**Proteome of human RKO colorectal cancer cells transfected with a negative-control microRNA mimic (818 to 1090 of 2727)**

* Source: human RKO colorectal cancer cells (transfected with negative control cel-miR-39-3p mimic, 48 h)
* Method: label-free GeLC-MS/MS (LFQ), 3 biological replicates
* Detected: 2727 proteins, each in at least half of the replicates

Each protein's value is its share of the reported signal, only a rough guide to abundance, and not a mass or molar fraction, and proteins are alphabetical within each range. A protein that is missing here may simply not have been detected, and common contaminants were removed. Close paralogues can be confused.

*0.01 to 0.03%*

* ACADM
* ACO1
* ACSL4
* ADSL
* AFG3L2/ANK2
* AGPS
* AK4
* ANXA11
* ANXA4
* ANXA7
* APEH
* ARF4
* ARHGAP1
* ARPC3
* ARPC4
* ATP6V1B2/ATP6V1B1
* BAG3
* BAG6
* BAZ1B
* BCCIP
* BLVRA
* BLVRB
* BZW1
* CAPG
* CAST
* CAT
* CCDC47
* CCDC86
* CDV3
* CHMP4B
* CIAPIN1
* CLINT1
* CLPX
* CLTA
* CNBP
* CNPY2
* COLGALT1
* COPE
* COPS6
* CORO1B
* COX5A
* CPSF6
* CSRP1
* CSTF2
* CTNND1
* CTSD
* CYB5B
* CYB5R3
* CYC1
* CYFIP1
* DBNL
* DDT/DDTL
* DDX19A/DDX19B/DDX25
* DDX24
* DFFA
* DIAPH1
* DLST
* DNAJA2
* DNAJC2
* DNAJC7
* DNM2/DNM1/DNM3
* DNPEP
* DRG1
* DSTN
* DTYMK
* EBNA1BP2
* ECH1
* EDC4
* EEA1
* EHD1
* EIF3K
* EIF4E
* ELAC2
* ELOC
* EMD
* EPHA2/EPHA6/EPHB2/…
* ERO1A/ERO1B
* EXOSC10
* FAM50A/FAM50B
* FAM83H
* FAM98A
* FARSA
* FASTKD5
* FKBP1A
* FLII
* FTL
* FTSJ3
* FXR1
* GAPVD1
* GDI1
* GET3
* GIPC1
* GLOD4
* GNAS/GNAL
* GNL1
* GNL3
* GOT1
* GPD2
* GPS1
* GRWD1
* GSN
* H1-10
* H1-3
* HAT1
* HCFC1/HCFC2
* HDAC2
* HGH1
* HMOX2
* HNRNPH2
* HSD17B12
* HSPH1
* IDE
* IDH3B
* IGF2BP2
* ILK
* IMPA1
* IMPDH1
* IPO7
* JPT1
* KLC2
* LAMP1
* LARP1/LARP1B
* LIMA1
* LMAN2
* LRPAP1
* LYAR
* MAGOHB
* MAP2K2
* ME2
* MEPCE
* METAP1
* MOV10
* MTCH2
* MTHFD1L
* MYG1
* MYO1B
* NAPA
* NCAPD2/FKBP4
* NCBP1
* NDUFA8
* NDUFS1
* NHERF1
* NMT1/NMT2
* NOC2L
* NUP155
* NUP205
* NUP214
* NUP50
* NUTF2
* OPA1
* OSBP
* PAFAH1B1
* PAPSS1
* PBK
* PCBD1
* PCNP
* PDAP1
* PDCD5
* PDE12
* PDHA1/PDHA2
* PDLIM7
* PES1
* PFDN2
* PITPNB
* PLCG1
* PLS3
* PNN
* POLR2B
* POR
* POTEE/POTEF/POTEKP
* PPP2R2A/PPP2R2C/PPP2R2B
* PRDX5
* PRPF40A
* PRPS2
* PRRC2A
* PSMB3
* PSMB4
* PSMD14
* PSMD8
* PTPA
* PUM3
* RAB6A/RAB6B/RAB6C
* RBM12
* RBM25
* RBM28
* RBM3
* RBM4
* RCN1
* RNF213
* RNPEP
* RNPS1
* RO60
* RPF2
* RPL35A
* RPL39P5/RPL39
* RPL7L1
* RPLP1
* RPS24
* RRM2
* RRP12
* RRP9
* RTRAF
* S100A13
* SAE1
* SAMHD1
* SART1
* SBDS
* SDCBP
* SDHA
* SEC16A
* SEC22B
* SEC23A
* SEC24C
* SEC61A1/SEC61A2
* SGTA
* SKP1
* SLC1A5
* SLC25A13
* SLC25A6
* SLIRP
* SMCHD1
* SMS
* SMU1
* SNRNP40
* SNRPD1
* SNRPD3
* SNU13
* SNW1
* SPR
* SRI
* SRP68
* SRSF10/SRSF12
* SRSF5
* SSBP1
* STK4
* STMN1
* SUB1
* SUMO1
* SUPT6H
* SYAP1
* TARDBP
* TBRG4
* TCERG1/TCERG1L
* TIAL1
* TMED9
* TNPO3
* TOMM40
* TOP2A
* TPD52
* TRIM25
* TSFM
* TSN
* TTN
* TXLNA
* U2AF2
* UBE2I
* UBE2K
* UBE2M
* UBQLN1
* UBTF
* UFC1
* UGP2
* UHRF1
* UMPS
* UROD
* USP10
* UTP18
* VPS35
* WDR43
* XPNPEP1
* XPO5
* ZC3H15
* ZNF207